## Staphylococcus aureus addA (ATP-dependent helicase/nuclease subunit A)

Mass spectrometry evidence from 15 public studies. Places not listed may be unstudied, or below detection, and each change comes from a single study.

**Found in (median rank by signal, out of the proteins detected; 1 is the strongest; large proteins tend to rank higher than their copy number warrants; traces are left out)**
cultured cells	rank 730 of 1500 (13 studies, middle half 580 to 830)

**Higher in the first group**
cefazolin (16 µg/mL) vs untreated — Staphylococcus aureus USA300 JE2 cultures in BHI broth — 2.5x (n=3)
growth on bovine serum vs growth on BHI — Staphylococcus aureus JE2 (MRSA) cultures grown on agar — 1.9x (n=5)
growth in milk vs growth on BHI — Staphylococcus aureus JE2 (MRSA) cultures grown on agar — 3.7x (n=5)
growth in milk vs growth on bovine serum — Staphylococcus aureus JE2 (MRSA) cultures grown on agar — 2.1x (n=5)

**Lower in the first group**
monensin-resistant mutant 2 vs susceptible parent strain — Staphylococcus aureus USA300 JE2 strains grown in Mueller-Hinton broth — 1.5x (n=2)
monensin-resistant mutant 4 vs susceptible parent strain — Staphylococcus aureus USA300 JE2 strains grown in Mueller-Hinton broth — 1.5x (n=2)